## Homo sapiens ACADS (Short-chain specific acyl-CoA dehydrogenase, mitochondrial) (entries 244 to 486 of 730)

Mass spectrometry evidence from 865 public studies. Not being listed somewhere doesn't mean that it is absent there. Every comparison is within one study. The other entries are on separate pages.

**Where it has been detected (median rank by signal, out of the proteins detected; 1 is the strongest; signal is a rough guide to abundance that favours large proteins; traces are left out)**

NCI-H1650 cells — rank 1700 of 3300 (1 study)
lung — rank 1700 of 3200 (8 studies, middle half 1300 to 1900)
Purkinje cells — rank 1700 of 3400 (1 study)
sonicate fluid — rank 1600 of 2700 (1 study)
tumor — rank 2300 of 6200 (1 study)
low-grade serous ovarian carcinoma cell lines — rank 2200 of 5500 (1 study)
CD34+ bone marrow cells — rank 1900 of 4100 (1 study)
mature monocyte-derived dendritic cells — rank 1800 of 3800 (1 study)
RKO cells — rank 2300 of 5900 (7 studies, 1200 to 3800)
kidney organoids — rank 1900 of 3800 (2 studies, 1600 to 2100)
Hs 578T cells — rank 2200 of 5500 (1 study)
iPSC-derived cardiac cells — rank 2500 of 6800 (1 study)
nasal epithelium ALI culture (Homo sapiens with Severe acute respiratory syndrome coronavirus 2) — rank 2000 of 4300 (1 study)
blood neutrophils — rank 1900 of 3800 (7 studies, 1500 to 2600)
CD8+ CAR-T cells — rank 2400 of 6400 (1 study)
H460 cells — rank 2500 of 6500 (1 study)
LOUCY cells — rank 1900 of 3600 (1 study)
ovarian tumor — rank 2600 of 7300 (3 studies, 2000 to 3100)
induced regulatory T cells — rank 1800 of 3500 (1 study)
OCI-AML2 cells — rank 2100 of 4400 (1 study)
platelets — rank 1900 of 3500 (4 studies, 1300 to 2400)
nasal epithelium ALI culture — rank 2000 of 4300 (1 study)
Jurkat cells — rank 2500 of 6500 (14 studies, middle half 2300 to 3000)
N/TERT-1 keratinocytes — rank 2600 of 6900 (1 study)
colon submucosa/wall — rank 1700 of 3000 (1 study)
exocrine pancreas parenchyma — rank 1600 of 2500 (1 study)
intrahepatic cholangiocarcinoma cell lines — rank 1600 of 2700 (1 study)
Huh1 cells — rank 2400 of 5900 (2 studies, 2300 to 2600)
DKFZ-BT66 cells — rank 2400 of 5700 (1 study)
SK-MEL-28 cells — rank 2600 of 7000 (2 studies, 1500 to 3800)
monocyte-derived mature dendritic cells (Homo sapiens with Human alphaherpesvirus 1) — rank 2000 of 3900 (1 study)
OMM2.5 cells — rank 1900 of 3400 (1 study)
fibroblasts (Homo sapiens with Human betaherpesvirus 5) — rank 2700 of 6900 (1 study)
HMC3 cells — rank 2900 of 8100 (2 studies, 2100 to 3700)
cerebral cortex — rank 2400 of 5500 (5 studies, 1300 to 3500)
HepaRG cells — rank 1600 of 2400 (1 study)
JJN-3 cells — rank 3000 of 8400 (1 study)
JeKo-1 cells — rank 2400 of 5500 (1 study)
HFF-1 cells — rank 2800 of 7200 (2 studies, 2400 to 3100)
astrocytes (Homo sapiens with Human immunodeficiency virus 1 with Severe acute respiratory syndrome coronavirus 2) — rank 2400 of 5600 (1 study)
Caco-2 cells (Homo sapiens with Severe acute respiratory syndrome coronavirus 2) — rank 2400 of 5200 (3 studies, 2200 to 3700)
MCF7-TR cells — rank 1800 of 3100 (1 study)
THP-1 cells — rank 2400 of 5100 (13 studies, middle half 1700 to 2500)
iPSC-derived astrocytes — rank 2700 of 6800 (3 studies, 880 to 4700)
monocyte-derived mature dendritic cells — rank 2100 of 3900 (1 study)
Caco-2 cells — rank 2400 of 5200 (5 studies, 480 to 3700)
trigeminal ganglion — rank 1600 of 2300 (1 study)
skeletal muscle myotubes — rank 1900 of 3400 (2 studies, 1500 to 2400)
MEL202 R625G-DEG cells — rank 3000 of 7900 (1 study)
Calu-3 cells — rank 2900 of 7400 (2 studies, 2400 to 3400)
UPMD2 cells — rank 1900 of 3200 (1 study)
urothelial tumoroids — rank 2100 of 3800 (1 study)
SNU-387 cells — rank 2700 of 6300 (2 studies, 2000 to 3300)
medulla oblongata — rank 1800 of 2900 (1 study)
retinal pigment epithelium — rank 2800 of 7100 (1 study)
HFFF2 cells (Homo sapiens with Human betaherpesvirus 5) — rank 2800 of 6800 (1 study)
patient-derived glioblastoma cells — rank 2200 of 4100 (1 study)
MDA-MB-415 cells — rank 2200 of 4000 (1 study)
KM12C cells — rank 2800 of 6800 (1 study)
neutrophils — rank 1900 of 3100 (4 studies, 1800 to 2200)
MDA-MB-231 cells — rank 2700 of 6200 (12 studies, middle half 1700 to 4200)
blood platelets — rank 2200 of 4100 (1 study)
MV4-11 cells — rank 2900 of 7000 (4 studies, 1600 to 3000)
intermediate monocytes — rank 2200 of 4100 (1 study)
dorsolateral prefrontal cortex — rank 1800 of 2800 (1 study)
astrocytes (Homo sapiens with Severe acute respiratory syndrome coronavirus 2) — rank 2600 of 5600 (1 study)
fibroblastic foci — rank 1800 of 2700 (1 study)
high-grade glioma — rank 2000 of 3500 (2 studies, 1200 to 2900)
VCaP cells — rank 2800 of 6300 (2 studies, 2400 to 3100)
prefrontal cortex — rank 3200 of 8500 (1 study)
tonsil — rank 2500 of 5000 (1 study)
astrocytes — rank 2600 of 5600 (1 study)
MCF7 and T47D cells — rank 3000 of 7400 (1 study)
HCC1937 cells — rank 2300 of 4100 (1 study)
OV231 cells — rank 3000 of 7200 (1 study)
MM.1S cells — rank 3000 of 6900 (4 studies, 1500 to 4200)
HT-29 cells — rank 3400 of 9100 (3 studies, 2800 to 3800)
induced pluripotent stem cells — rank 3500 of 9600 (3 studies, 930 to 5100)
endothelial colony forming cells — rank 3300 of 8300 (1 study)
K562 cells — rank 3000 of 6900 (14 studies, middle half 2300 to 3500)
ACHN cells — rank 2100 of 3400 (1 study)
dermal fibroblasts — rank 2800 of 5900 (5 studies, 1600 to 3600)
ME-1 cells — rank 2800 of 5800 (1 study)
A549 cells (Homo sapiens with Human adenovirus C serotype 5) — rank 2700 of 5600 (1 study)
hepatic stellate cells — rank 2900 of 6400 (1 study)
HCT116 cells — rank 2800 of 6000 (25 studies, middle half 2500 to 3200)
MUTZ-3 cells — rank 2400 of 4200 (1 study)
urothelial cells — rank 3200 of 7500 (1 study)
cancer-associated fibroblasts — rank 3000 of 6700 (2 studies, 2300 to 3800)
pancreatic neuroendocrine neoplasm — rank 3100 of 7000 (1 study)
RH36 cells — rank 2400 of 4300 (1 study)
THP-1 cells (Homo sapiens with Mycobacterium marinum) — rank 2100 of 3100 (1 study)
MOLM-13 cells — rank 3300 of 7600 (2 studies, 2900 to 3600)
mammary epithelial and breast cancer cell lines — rank 2500 of 4300 (1 study)
mesangial cells — rank 3100 of 6800 (1 study)
middle temporal gyrus — rank 2200 of 3200 (1 study)
urinary bladder — rank 2600 of 4600 (1 study)
A549 cells (Homo sapiens with Simian adenovirus Y25 with Severe acute respiratory syndrome coronavirus 2) — rank 3000 of 6400 (1 study)
GSC456 glioblastoma stem cells — rank 3200 of 7000 (1 study)
D283 Med cells — rank 3700 of 9600 (1 study)
SNU-423 cells — rank 3100 of 6600 (1 study)
pancreatic cancer cells — rank 3000 of 6300 (3 studies, 1900 to 3900)
endothelial cells — rank 2500 of 4300 (1 study)
glioblastoma primary cells — rank 2100 of 3200 (1 study)
KM12 cells — rank 2800 of 5500 (2 studies, 2500 to 3200)
Huh7 cells (Homo sapiens with Severe acute respiratory syndrome coronavirus 2) — rank 2900 of 5900 (2 studies, 1700 to 4200)
Kasumi-1 cells — rank 2600 of 4500 (3 studies, 1600 to 2800)
KBM-7 cells — rank 3300 of 7500 (1 study)
lung microvascular endothelial cells — rank 2600 of 4600 (1 study)
femoral artery — rank 2300 of 3600 (1 study)
U2OS cells — rank 3000 of 5800 (8 studies, middle half 2300 to 3000)
urothelial cells (Homo sapiens with BK polyomavirus) — rank 3400 of 7500 (1 study)
bone marrow mesenchymal stromal cells — rank 2700 of 4800 (2 studies, 2300 to 3100)
BT-474 cells — rank 3300 of 7300 (2 studies, 1600 to 5000)
SK-N-BE(2) cells — rank 3400 of 7600 (1 study)
teratoma — rank 2300 of 3400 (1 study)
skin organoid epidermis — rank 3300 of 7100 (1 study)
sensorimotor cortex — rank 2200 of 3200 (1 study)
Huh7 xenograft tumor (Homo sapiens with Mus musculus) — rank 2600 of 4400 (1 study)
SNU-C5 cells (Homo sapiens with Escherichia coli) — rank 3800 of 9100 (1 study)
HPAF-II cells — rank 2800 of 4900 (1 study)
head and neck squamous cell carcinoma tumor — rank 3800 of 9200 (1 study)
OVCAR-3 cells — rank 3700 of 8700 (2 studies, 2900 to 4500)
SCC-25 cells — rank 2300 of 3300 (1 study)
temporal cortex — rank 2800 of 4800 (2 studies, 2600 to 2900)
fibroblasts — rank 3000 of 5700 (4 studies, 2300 to 4600)
bile duct — rank 2700 of 4600 (1 study)
hippocampus — rank 2600 of 4200 (3 studies, 2000 to 3400)
granulosa cells — rank 2700 of 4600 (2 studies, 2200 to 3200)
U-87 MG cells — rank 3600 of 7900 (2 studies, 3200 to 3900)
PSN1 cells — rank 3800 of 8900 (1 study)
low-grade serous ovarian cancer cells — rank 2400 of 3400 (1 study)
Huh7 cells (Homo sapiens with SARS coronavirus) — rank 3300 of 6500 (1 study)
dentate gyrus — rank 2800 of 4900 (1 study)
dermal lymphatic endothelial cells — rank 2800 of 4600 (1 study)
Huh7 cells — rank 3500 of 7500 (8 studies, middle half 2900 to 3800)
MOLT-4 cells — rank 3200 of 6100 (1 study)
CA1 region of hippocampus — rank 3000 of 5300 (1 study)
coronary artery endothelial cells — rank 2800 of 4800 (2 studies, 2400 to 3300)
placenta barrier model — rank 3500 of 7200 (1 study)
SNU-C5 cells — rank 3700 of 8000 (1 study)
RCC4 cells — rank 3300 of 6300 (1 study)
MD55A3 cells — rank 3600 of 7700 (1 study)
foreskin fibroblasts — rank 2900 of 4800 (1 study)
iPSC-derived midbrain dopaminergic neurons — rank 3400 of 6800 (2 studies, 2800 to 4000)
induced neurons — rank 3700 of 7800 (2 studies, 2800 to 4600)
bladder cancer cell lines — rank 2900 of 4900 (1 study)
MCF10A cells — rank 3500 of 7300 (4 studies, 2700 to 4400)
HFFF2 cells — rank 3400 of 6700 (1 study)
SU.86.86 cells — rank 3700 of 7900 (1 study)
Ishikawa cells — rank 3100 of 5400 (2 studies, 2300 to 3800)
SKOV3-IP1 cells — rank 3300 of 6300 (1 study)
MIA PaCa-2 cells — rank 3300 of 6100 (7 studies, 2200 to 4400)
T24 cells — rank 3700 of 7700 (2 studies, 3600 to 3700)
cultured cancer cells — rank 3900 of 8300 (1 study)
medulloblastoma tumor — rank 3900 of 8300 (1 study)
MCF-7 cells — rank 3500 of 6600 (15 studies, middle half 2700 to 4500)
Huh7 cells (Homo sapiens with MERS coronavirus) — rank 3500 of 6900 (1 study)
medulloblastoma — rank 3700 of 7700 (2 studies, 3700 to 3800)
HFFF-TERT fibroblasts — rank 3600 of 6900 (2 studies, 3000 to 4100)
DKFZ-BT40 cells — rank 3200 of 5600 (1 study)
cancer cell lines — rank 3500 of 6600 (1 study)
BE(2)-C cells — rank 3700 of 7400 (1 study)
HaCaT cells — rank 3800 of 7500 (4 studies, 1300 to 5100)
WM239A cells — rank 3700 of 7200 (1 study)
HFFF-TERT fibroblasts (Homo sapiens with Vaccinia virus) — rank 3600 of 6900 (2 studies, 3100 to 4100)
PNT1A cells — rank 3200 of 5300 (1 study)
SET-2 cells — rank 3400 of 5900 (1 study)
HUVEC — rank 4000 of 8500 (3 studies, 2400 to 5300)
A549 cells — rank 3800 of 7400 (15 studies, middle half 2700 to 4100)
carotid atherosclerotic plaque — rank 2900 of 4400 (1 study)
HEK293T cells (Homo sapiens with Severe acute respiratory syndrome coronavirus 2) — rank 3200 of 5200 (1 study)
COR-L24 cells — rank 4100 of 8500 (1 study)
B cells — rank 3100 of 4900 (2 studies, 1800 to 4400)
OV81.2 cells — rank 3800 of 7200 (1 study)
cerebral organoids — rank 3700 of 6800 (4 studies, 2500 to 4900)
HEK293 cells — rank 3800 of 7200 (20 studies, middle half 3400 to 4300)
HAP1 cells — rank 3800 of 7100 (9 studies, middle half 3200 to 4200)
LP-1 cells — rank 4000 of 8100 (1 study)
telencephalic organoids — rank 3400 of 5900 (1 study)
Panc-1 cells — rank 3600 of 6600 (5 studies, 3000 to 4700)
skin fibroblasts — rank 3400 of 5700 (3 studies, 2800 to 3700)
ARPE-19 cells — rank 3700 of 6600 (2 studies, 3000 to 4400)
SUM159PT cells — rank 3400 of 5500 (1 study)
HUVEC-CS cells — rank 3500 of 5900 (1 study)
cervical squamous cell carcinoma cells — rank 3600 of 6300 (1 study)
AGS cells — rank 3300 of 5300 (3 studies, 2500 to 4100)
glioblastoma cells — rank 3900 of 7200 (3 studies, 2700 to 4700)
A549-hACE2 cells — rank 3800 of 6700 (1 study)
iPSC-derived endothelial cells — rank 3800 of 6700 (1 study)
VL-17A cells — rank 3600 of 6100 (1 study)
HaCaT cells (Homo sapiens with Human alphaherpesvirus 1) — rank 3800 of 6600 (1 study)
iPSC-derived neurons — rank 4200 of 8100 (3 studies, 3600 to 4700)
RS4;11 cells — rank 3500 of 5800 (1 study)
lymphoma cell lines — rank 4500 of 9100 (1 study)
HMy2.C1R cells — rank 4100 of 7700 (1 study)
HFFF-TERT fibroblasts (Homo sapiens with human cytomegalovirus) — rank 3600 of 5800 (1 study)
blood outgrowth endothelial cells — rank 4300 of 8300 (1 study)
DLD-1 cells — rank 4500 of 8900 (3 studies, 3900 to 4900)
perirhinal cortex — rank 3300 of 4900 (1 study)
MDA-MB-468 cells — rank 4400 of 8800 (2 studies, 3900 to 5000)
HEK293 Flp-In cells — rank 4400 of 8400 (1 study)
colon cancer cells — rank 3700 of 6100 (1 study)
HEK293T cells — rank 4100 of 7200 (15 studies, middle half 2600 to 4500)
lung endothelial cells — rank 4400 of 8500 (1 study)
LNCaP AI cells — rank 4000 of 6700 (1 study)
Ewing sarcoma xenograft tumors (Homo sapiens with Mus musculus) — rank 3600 of 5600 (1 study)
TEX cells — rank 4000 of 6800 (1 study)
A549-hACE2 cells (Homo sapiens with Severe acute respiratory syndrome coronavirus 2) — rank 4000 of 6700 (1 study)
EOL-1 cells — rank 3700 of 5900 (1 study)
trophectoderm-like cells — rank 4600 of 8600 (1 study)
U1 cells (Homo sapiens with Human immunodeficiency virus 1) — rank 4000 of 6400 (1 study)
embryoid bodies — rank 4800 of 9500 (1 study)
HCCLM3 cells — rank 3800 of 5800 (1 study)
HEL92.1.7 cells — rank 3800 of 5800 (1 study)
SK-MEL-2 cells — rank 4100 of 6600 (1 study)
OCI-Ly1 cells — rank 4500 of 7900 (1 study)
differentiated neural progenitor cells — rank 3900 of 5900 (1 study)
293T cells (Homo sapiens with Severe acute respiratory syndrome coronavirus 2) — rank 4400 of 7600 (1 study)
293T cells — rank 4400 of 7600 (1 study)
HCT-15 cells — rank 3900 of 5900 (2 studies, 3600 to 4300)
liver endothelial cells — rank 4700 of 8400 (1 study)
KM12SM cells — rank 4200 of 6700 (1 study)
cardiac endothelial cells — rank 4700 of 8400 (1 study)
luminal progenitor cells — rank 3900 of 5800 (1 study)
midbrain organoids — rank 4100 of 6300 (1 study)
pleura — rank 3900 of 5500 (1 study)
U-937 cells — rank 4100 of 6100 (4 studies, 2300 to 4300)
Ewing sarcoma cells — rank 4500 of 7300 (1 study)
fibroblasts (Homo sapiens with human cytomegalovirus) — rank 4300 of 6600 (1 study)
BJ-5ta cells — rank 4300 of 6400 (1 study)
GAMG cells — rank 4300 of 6600 (1 study)
SIG-M5 cells — rank 4100 of 5800 (1 study)
kidney endothelial cells — rank 5000 of 8500 (1 study)
LM2 cells — rank 4600 of 7100 (1 study)
SW620 cells — rank 4800 of 7900 (1 study)
A549-ACE2 cells — rank 4400 of 6300 (1 study)
A549-ACE2 cells (Homo sapiens with Severe acute respiratory syndrome coronavirus 2) — rank 4400 of 6300 (1 study)
A2780 cells — rank 4800 of 7300 (1 study)
T-REx-293 cells — rank 5300 of 8900 (1 study)
A431 cells — rank 5000 of 8000 (2 studies, 4600 to 5500)
TT cells — rank 5100 of 8100 (1 study)
iPSC-derived neuronal cells — rank 4900 of 7600 (1 study)